# Macaca fascicularis HIP1, Huntingtin interacting protein 1

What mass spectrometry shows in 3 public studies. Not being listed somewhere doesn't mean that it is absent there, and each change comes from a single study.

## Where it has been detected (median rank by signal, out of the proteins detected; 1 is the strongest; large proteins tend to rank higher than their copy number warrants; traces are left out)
• liver — no. 340 of 4300 (1 study)
• sperm — no. 510 of 1500 (1 study)
• spinal cord — no. 1300 of 5200 (1 study)
• cerebral cortex — no. 1500 of 5300 (1 study)